**Danio rerio Very-long-chain 3-oxoacyl-CoA reductase-A (hsd17b12a)**

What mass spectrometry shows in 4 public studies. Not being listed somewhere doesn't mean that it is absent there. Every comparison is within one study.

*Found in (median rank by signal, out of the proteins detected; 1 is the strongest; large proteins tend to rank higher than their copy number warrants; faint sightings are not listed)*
* larva — #1400 of 6000 (1 study)
* embryo — #1700 of 5700 (2 studies, 530 to 2800)
* larval trunk — #2000 of 5700 (1 study)

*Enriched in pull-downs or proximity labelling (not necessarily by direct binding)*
* AHA-labeled (4 mM, 48 h) vs unlabeled control, in BONCAT (DBCO-agarose click) pull-downs from whole zebrafish larvae: 7.4x (n=3)
* AHA-labeled (12 h, night) vs unlabeled control, in BONCAT (DBCO-agarose click) pull-downs from whole zebrafish larvae: quantified only in AHA night (n=3)